Title: Nacad (NAC alpha domain containing), Rattus norvegicus [A0A8I5ZMB0]

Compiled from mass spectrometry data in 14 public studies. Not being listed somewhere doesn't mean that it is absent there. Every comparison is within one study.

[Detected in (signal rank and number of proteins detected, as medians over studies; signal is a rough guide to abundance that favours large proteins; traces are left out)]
* cerebellar white matter; rank 1900 of 4900 (1 study)
* cortical neurons; rank 2100 of 4700 (1 study)
* oligodendrocyte precursor cells; rank 1800 of 3400 (1 study)
* trigeminal ganglion; rank 2500 of 4800 (1 study)
* hippocampus; rank 3400 of 8000 (3 studies, 2800 to 4700)
* cardiomyocytes; rank 2900 of 5500 (1 study)
* frontal cortex; rank 3400 of 6700 (1 study)
* spinal cord; rank 3500 of 6700 (2 studies, 3100 to 3900)
* brain; rank 3600 of 6100 (2 studies, 2500 to 4700)
* cerebellum molecular layer; rank 3500 of 5100 (1 study)

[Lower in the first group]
* Tbx18 transduction vs GFP transduction — neonatal rat ventricular myocytes in culture — 3× (n=5)